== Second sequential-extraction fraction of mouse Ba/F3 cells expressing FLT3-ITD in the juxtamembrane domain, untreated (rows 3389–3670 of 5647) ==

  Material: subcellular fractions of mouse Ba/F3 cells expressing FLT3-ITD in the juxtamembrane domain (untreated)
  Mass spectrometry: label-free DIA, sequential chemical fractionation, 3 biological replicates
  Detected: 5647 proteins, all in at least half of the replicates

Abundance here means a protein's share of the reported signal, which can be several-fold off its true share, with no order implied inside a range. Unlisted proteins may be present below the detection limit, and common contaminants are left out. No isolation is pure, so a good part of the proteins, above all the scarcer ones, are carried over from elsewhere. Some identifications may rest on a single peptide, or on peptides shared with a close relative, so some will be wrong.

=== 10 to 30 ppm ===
  4931406C07Rik
  4931428L18Rik
  Abcc4 [E9Q236] [annotated in: basolateral cell membrane and apical cell membrane]
  Abi2 [P62484] [annotated in: cell projection and lamellipodium]
  Acaca [Q5SWU9] [annotated in: cytoplasm and cytosol]
  Acad9 [Q8JZN5] [annotated in: mitochondrion]
  Acadvl [P50544] [annotated in: mitochondrion]
  Acot8 [P58137] [annotated in: peroxisome]
  Adi1 [Q99JT9] [annotated in: cytoplasm and nucleus]
  Adnp2 [Q8CHC8] [annotated in: nucleus]
  Ahcyl2 [Q68FL4] [annotated in: cytoplasm and microsome]
  Akap9 [Q70FJ1] [annotated in: Golgi and cytoplasm]
  Aldoc [P05063]
  Alkbh3 [Q8K1E6] [annotated in: nucleus and cytoplasm]
  Ankrd11 [E9Q4F7] [annotated in: nucleus]
  Ankrd13a [Q80UP5] [annotated in: cell membrane and late endosome]
  Ap1s2 [Q9DB50] [annotated in: Golgi and cytoplasmic vesicle membrane]
  Apbb1ip [Q8R5A3] [annotated in: cell membrane and cell projection]
  Arfgef2 [A2A5R2] [annotated in: cytoplasm and membrane]
  Arid4a [F8VPQ2] [annotated in: nucleus]
  Arl14ep [Q8BIX3] [annotated in: cytoplasm]
  Arl6ip5 [Q8R5J9] [annotated in: endoplasmic reticulum and cell membrane]
  Armc8 [Q9DBR3] [annotated in: nucleus and cytoplasm]
  Armc9 [Q9D2I5] [annotated in: cytoplasm and cytoskeleton]
  Arpc1a [Q9R0Q6] [annotated in: cytoplasm and cytoskeleton]
  Arsb [P50429] [annotated in: lysosome and cell surface]
  Atad5 [Q4QY64] [annotated in: nucleus]
  Atg3 [Q9CPX6] [annotated in: cytoplasm]
  Atp11b [Q6DFW5] [annotated in: recycling endosome membrane and early endosome]
  Atp6ap2 [Q9CYN9] [annotated in: endoplasmic reticulum and lysosome]
  Atp6v1d [P57746] [annotated in: membrane and cytoplasmic vesicle]
  Bckdhb [Q6P3A8] [annotated in: mitochondrion]
  Bcl2l1 [Q64373] [annotated in: mitochondrion and nucleus]
  Bclaf3 [A2AG58] [annotated in: mitochondrion]
  Blm [O88700] [annotated in: nucleus]
  Bloc1s4 [Q8VED2] [annotated in: cytoplasm]
  Bloc1s6 [Q9R0C0] [annotated in: cytoplasm and membrane]
  Brox [Q8K2Q7] [annotated in: nucleus]
  C2cd5 [Q7TPS5] [annotated in: cytoplasmic vesicle membrane and cytoplasm]
  Ccdc186 [Q8C9S4]
  Ccdc86 [Q9JJ89] [annotated in: nucleus and chromosome]
  Ccnt2 [Q7TQK0] [annotated in: cytoplasm and perinuclear region]
  Ccs [Q9WU84] [annotated in: cytoplasm]
  Cdk13 [Q69ZA1] [annotated in: nucleus]
  Cdk4 [P30285] [annotated in: cytoplasm and nucleus]
  Cdkn1b [P46414] [annotated in: nucleus and cytoplasm]
  Cebpz [P53569] [annotated in: nucleus]
  Cep131 [Q62036] [annotated in: cytoplasm and cytoskeleton]
  Chp1 [P61022] [annotated in: nucleus and cytoplasm]
  Ciao3 [Q7TMW6]
  Clpx [Q9JHS4] [annotated in: mitochondrion]
  Cnp [P16330] [annotated in: membrane and melanosome]
  Coasy [Q9DBL7] [annotated in: cytoplasm and mitochondrion]
  Cr1l [Q64735] [annotated in: membrane]
  Crebbp [P45481] [annotated in: cytoplasm and nucleus]
  Creld2 [Q9CYA0] [annotated in: endoplasmic reticulum]
  Cryzl1 [Q921W4] [annotated in: early endosome]
  Cstb [Q62426] [annotated in: cytoplasm]
  Ctps2 [P70303]
  Dbr1 [Q923B1] [annotated in: nucleus]
  Ddx20 [Q9JJY4] [annotated in: cytoplasm and nucleus]
  Ddx24 [Q9ESV0] [annotated in: cytoplasm and nucleus]
  Ddx55 [Q6ZPL9] [annotated in: nucleus and nucleoplasm]
  Dennd4c [A6H8H2] [annotated in: cytoplasmic vesicle membrane and cell membrane]
  Dgcr8 [Q9EQM6] [annotated in: nucleus and nucleolus]
  Dglucy [Q8BH86] [annotated in: mitochondrion]
  Dhcr24 [Q8VCH6] [annotated in: endoplasmic reticulum and Golgi]
  Dnaaf5 [B9EJR8] [annotated in: cytoplasm and cytoplasmic granule]
  Dusp12 [Q9D0T2] [annotated in: nucleus and cytoplasm]
  Eaf1 [Q9D4C5] [annotated in: nucleus and cajal body]
  Echdc1 [Q9D9V3] [annotated in: cytoplasm and cytosol]
  Elp1 [Q7TT37] [annotated in: cytoplasm and nucleus]
  Elp2 [Q91WG4] [annotated in: cytoplasm and nucleus]
  Epc2 [Q8C0I4] [annotated in: nucleus]
  Epx [P49290] [annotated in: cytoplasmic granule]
  Ergic3 [Q9CQE7] [annotated in: endoplasmic reticulum and Golgi]
  Ess2 [O70279] [annotated in: nucleus]
  Esyt2 [Q3TZZ7] [annotated in: cell membrane and endoplasmic reticulum]
  Ezh1 [P70351] [annotated in: nucleus]
  Fam114a2 [Q8VE88]
  Fam168a [Q8BGZ2]
  Fam204a [Q8C6C7]
  Fem1b [Q9Z2G0] [annotated in: cytoplasm and nucleus]
  Fgfr1op2 [Q9CRA9] [annotated in: cytoplasm]
  Fkbp8 [O35465] [annotated in: mitochondrion]
  Fosl1 [P48755] [annotated in: nucleus]
  Foxm1 [O08696] [annotated in: nucleus]
  Fto [Q8BGW1] [annotated in: nucleus and cytoplasm]
  Gabarap [Q9DCD6] [annotated in: cytoplasmic vesicle and autophagosome membrane]
  Gabarapl1 [Q8R3R8] [annotated in: cytoplasmic vesicle and autophagosome]
  Gabpb2 [P81069] [annotated in: nucleus]
  Gatad1 [Q920S3] [annotated in: nucleus]
  Gcsh [Q91WK5] [annotated in: mitochondrion]
  Gdi1 [P50396] [annotated in: cytoplasm and Golgi]
  Gid8 [Q9D7M1] [annotated in: cytoplasm and nucleus]
  Gipc1 [Q9Z0G0] [annotated in: cytoplasm and membrane]
  Gmppb [Q8BTZ7] [annotated in: cytoplasm]
  Golm1 [Q91XA2] [annotated in: Golgi]
  Gosr1 [O88630] [annotated in: Golgi]
  Gphn [Q8BUV3] [annotated in: postsynaptic cell membrane and cell membrane]
  Grap [Q9CX99] [annotated in: membrane and synapse]
  Grk6 [O70293] [annotated in: membrane]
  Gstm5 [P48774] [annotated in: cytoplasm]
  Gtf2a2 [Q80ZM7] [annotated in: nucleus]
  Haspin [Q9Z0R0] [annotated in: nucleus and chromosome]
  Hdhd5 [Q91WM2]
  Heatr5b [Q8C547] [annotated in: cytoplasm and perinuclear region]
  Hectd4
  Hjurp [Q6PG16] [annotated in: nucleus and nucleolus]
  Ibtk [Q6ZPR6] [annotated in: cytoplasm and membrane]
  Icam2 [P35330] [annotated in: membrane and cell projection]
  Idh1 [O88844] [annotated in: cytoplasm and cytosol]
  Ifrd2 [Q9D8U0]
  Il2ra [P01590] [annotated in: membrane]
  Ino80 [Q6ZPV2] [annotated in: cytoplasm and nucleus]
  Itpa [Q9D892] [annotated in: cytoplasm]
  Jun [P05627] [annotated in: nucleus]
  Kctd18
  Kdm5a [Q3UXZ9] [annotated in: nucleus and nucleolus]
  Kif13b
  Klc1 [O88447] [annotated in: cell projection and growth cone]
  Knl1 [Q66JQ7] [annotated in: nucleus and chromosome]
  Ksr1 [Q61097] [annotated in: cytoplasm and membrane]
  Lin52 [Q8CD94]
  Llgl1 [Q80Y17] [annotated in: early endosome membrane and Golgi]
  Lpp [Q8BFW7] [annotated in: nucleus and cytoplasm]
  Lsm10 [Q8QZX5] [annotated in: nucleus]
  Lyz1 [P17897] [annotated in: secreted]
  Mak16 [Q8BGS0] [annotated in: nucleus and nucleolus]
  Map1lc3b [Q9CQV6] [annotated in: cytoplasmic vesicle and autophagosome membrane]
  Map7d1 [A2AJI0] [annotated in: cytoplasm and cytoskeleton]
  Mcmbp [Q8R3C0] [annotated in: nucleus]
  Mdp1 [Q9D967]
  Mef2a [Q60929] [annotated in: nucleus]
  Mettl18 [Q9CZ09] [annotated in: cytoplasm and cytosol]
  Mettl26 [Q9DCS2]
  Mfge8 [P21956] [annotated in: membrane and secreted]
  Mov10 [P23249] [annotated in: cytoplasm and p-body]
  Mpnd [Q3TV65]
  Mroh1 [E0CZ22] [annotated in: lysosome]
  Mrpl37 [Q921S7] [annotated in: mitochondrion]
  Mrpl4 [Q9DCU6] [annotated in: mitochondrion]
  Mrpl50 [Q8VDT9] [annotated in: mitochondrion]
  Mrpl58 [Q8R035] [annotated in: mitochondrion]
  Mrps21 [P58059] [annotated in: mitochondrion]
  Mrps23 [Q8VE22] [annotated in: mitochondrion]
  Mrps26 [Q80ZS3] [annotated in: mitochondrion]
  Mtbp [Q8BJS8]
  Mtf2 [Q02395] [annotated in: nucleus]
  Mtm1 [Q9Z2C5] [annotated in: cytoplasm and cell membrane]
  Mtmr3 [Q8K296] [annotated in: cytoplasm and cytosol]
  Mtmr9 [Q9Z2D0] [annotated in: cytoplasm and cell projection]
  Naa38 [Q9D2U5] [annotated in: cytoplasm and nucleus]
  Nbas
  Ndrg3 [Q9QYF9]
  Ndufa8 [Q9DCJ5] [annotated in: mitochondrion]
  Nipsnap1 [O55125] [annotated in: mitochondrion]
  Nisch [Q80TM9] [annotated in: cell membrane and cytoplasm]
  Nprl2 [Q9WUE4] [annotated in: lysosome]
  Nt5c3b [Q3UFY7] [annotated in: cytoplasm]
  Nubp2 [Q9R061] [annotated in: nucleus and cytoplasm]
  Nup205
  Nxn [P97346] [annotated in: cytoplasm and cytosol]
  Ociad1 [Q9CRD0] [annotated in: endosome]
  Os9 [Q8K2C7] [annotated in: endoplasmic reticulum]
  Osgep [Q8BWU5] [annotated in: cytoplasm and nucleus]
  Ovca2 [Q9D7E3]
  Pan3 [Q640Q5] [annotated in: cytoplasm and p-body]
  Pccb [Q99MN9] [annotated in: mitochondrion]
  Pcgf2 [P23798] [annotated in: nucleus]
  Pdcd2 [P46718] [annotated in: nucleus]
  Pdcl [Q9DBX2] [annotated in: cell projection and cilium]
  Pdcl3 [Q8BVF2] [annotated in: cytoplasm and perinuclear region]
  Pdxdc1 [Q99K01]
  Phax [Q9JJT9] [annotated in: nucleus and nucleoplasm]
  Phldb1 [Q6PDH0]
  Phpt1 [Q9DAK9] [annotated in: cytoplasm]
  Pknox1 [O70477] [annotated in: nucleus]
  Plscr1 [Q9JJ00] [annotated in: cell membrane and nucleus]
  Plxdc2 [Q9DC11] [annotated in: membrane]
  Poln [Q7TQ07] [annotated in: nucleus]
  Polr2f [P61219] [annotated in: nucleus and nucleolus]
  Polr3f [Q921X6] [annotated in: nucleus]
  Ppp2r2d [Q925E7] [annotated in: cytoplasm]
  Ppp2r5d
  Ptp4a2 [O70274] [annotated in: cell membrane and early endosome]
  Ptpn7 [Q8BUM3] [annotated in: cytoplasm and cytoskeleton]
  Ptpn9 [O35239] [annotated in: cytoplasm]
  Pygb [Q8CI94]
  Rab11fip1 [Q9D620] [annotated in: recycling endosome and cytoplasmic vesicle]
  Rab8a [P55258] [annotated in: cell membrane and Golgi]
  Rad23a [P54726] [annotated in: nucleus]
  Rasgrp2 [Q9QUG9] [annotated in: cytoplasm and cytosol]
  Rbm12 [Q8R4X3] [annotated in: nucleus]
  Rbm19 [Q8R3C6] [annotated in: nucleus and nucleolus]
  Rcl1 [Q9JJT0] [annotated in: nucleus and nucleolus]
  Rcsd1 [Q3UZA1]
  Ric8b [Q80XE1] [annotated in: cytoplasm and cell cortex]
  Rmc1 [Q8VC42] [annotated in: lysosome and late endosome membrane]
  Rnf168 [Q80XJ2] [annotated in: nucleus]
  Rnf187 [Q8BFX1] [annotated in: cytoplasm and nucleus]
  Rp1 [P56716] [annotated in: cytoplasm and cytoskeleton]
  Rp2 [Q9EPK2] [annotated in: cell membrane and cell projection]
  Rpf2 [Q9JJ80] [annotated in: nucleus and nucleolus]
  Rptor [Q8K4Q0] [annotated in: cytoplasm and lysosome]
  Rrp8 [Q9DB85] [annotated in: nucleus and nucleolus]
  Rsf1
  Rwdd4 [Q9CPR1]
  Sap30l [Q5SQF8] [annotated in: nucleus and nucleolus]
  Sema4d [O09126] [annotated in: cell membrane]
  Sh3glb1 [Q9JK48] [annotated in: cytoplasm and Golgi]
  Sil1 [Q9EPK6] [annotated in: endoplasmic reticulum]
  Sin3b [Q62141] [annotated in: nucleus]
  Sirt2 [Q8VDQ8] [annotated in: nucleus and cytoplasm]
  Slc39a4 [Q78IQ7] [annotated in: cell membrane and recycling endosome membrane]
  Slc7a5 [Q9Z127] [annotated in: apical cell membrane and cell membrane]
  Slfn8 [B1ARD8] [annotated in: cytoplasm]
  Slx4ip [Q9D7Y9]
  Smap2 [Q7TN29] [annotated in: cytoplasm]
  Smg1 [Q8BKX6] [annotated in: nucleus and cytoplasm]
  Smyd3 [Q9CWR2] [annotated in: cytoplasm and nucleus]
  Snap47 [Q8R570] [annotated in: endomembrane system and cytoplasm]
  Spag5 [Q7TME2] [annotated in: cytoplasm and cytoskeleton]
  Srf [Q9JM73] [annotated in: nucleus]
  Sssca1
  St3gal2 [Q11204] [annotated in: Golgi and secreted]
  Stat2 [Q9WVL2] [annotated in: cytoplasm and nucleus]
  Stk4 [Q9JI11] [annotated in: cytoplasm and nucleus]
  Stt3b [Q3TDQ1] [annotated in: endoplasmic reticulum]
  Stx4 [P70452] [annotated in: cell membrane and cell projection]
  Sypl1 [O09117] [annotated in: cytoplasmic vesicle membrane and melanosome]
  Szrd1 [Q6NXN1]
  Taf11 [Q99JX1] [annotated in: nucleus]
  Tbcb [Q9D1E6] [annotated in: cytoplasm and cytoskeleton]
  Tbcd [Q8BYA0] [annotated in: cell junction and tight junction]
  Tbp [P29037] [annotated in: nucleus]
  Tceanc2 [Q8R2M0] [annotated in: nucleus]
  Tcf20 [Q9EPQ8] [annotated in: nucleus]
  Tdrd3 [Q91W18] [annotated in: cytoplasm and nucleus]
  Tent2 [Q91YI6] [annotated in: cytoplasm and nucleus]
  Tfam [P40630] [annotated in: mitochondrion and nucleus]
  Tfap4
  Tmco1 [Q921L3] [annotated in: endoplasmic reticulum and Golgi]
  Tmem30a [Q8VEK0] [annotated in: membrane and cell membrane]
  Tnfaip8l2 [Q9D8Y7] [annotated in: cytoplasm and nucleus]
  Tom1 [O88746] [annotated in: cytoplasm and endosome membrane]
  Tomm70 [Q9CZW5] [annotated in: mitochondrion]
  Tor1aip2
  Tpp1 [O89023] [annotated in: lysosome and melanosome]
  Tprkb [Q8QZZ7] [annotated in: cytoplasm and cytosol]
  Traf6 [P70196] [annotated in: cytoplasm and cell cortex]
  Trappc13 [Q3TIR1]
  Trim44 [Q9QXA7]
  Trmt61a [Q80XC2] [annotated in: nucleus]
  Ttc37
  Ttc5 [Q99LG4] [annotated in: nucleus and cytoplasm]
  Tut1 [Q8R3F9] [annotated in: nucleus and nucleolus]
  U2af1l4 [Q8BGJ9] [annotated in: nucleus and cytoplasm]
  Ube2j1 [Q9JJZ4] [annotated in: endoplasmic reticulum]
  Ube2z [Q3UE37] [annotated in: cytoplasm and nucleus]
  Uck2 [Q99PM9]
  Usp16 [Q99LG0] [annotated in: nucleus and cytoplasm]
  Uvrag [Q8K245] [annotated in: late endosome and lysosome]
  Vps37c [Q8R105] [annotated in: late endosome membrane]
  Wee1 [P47810] [annotated in: nucleus]
  Wrn [O09053] [annotated in: nucleus and nucleolus]
  Xpnpep3 [B7ZMP1] [annotated in: mitochondrion and cytoplasm]
  Ypel5 [P62700] [annotated in: nucleus and cytoplasm]
  Zbtb2
  Zbtb21
  Zc3h7a
  Zcchc17 [Q9ESX4] [annotated in: nucleus and nucleolus]
  Zcchc4 [Q8BKW4] [annotated in: cytoplasm and nucleus]
  Zcrb1 [Q9CZ96] [annotated in: nucleus and nucleoplasm]
  Zeb2 [Q9R0G7] [annotated in: nucleus and chromosome]
  Zmat3 [O54836] [annotated in: nucleus and nucleolus]
  Znf131 [Q8K3J5] [annotated in: nucleus]
  Znf281 [Q99LI5] [annotated in: nucleus]
  Znf385a [Q8VD12] [annotated in: cytoplasm and nucleus]
  Znf592 [Q8BHZ4] [annotated in: nucleus]
  Znf710 [Q3U288] [annotated in: nucleus]
  Znhit2 [Q9QY66]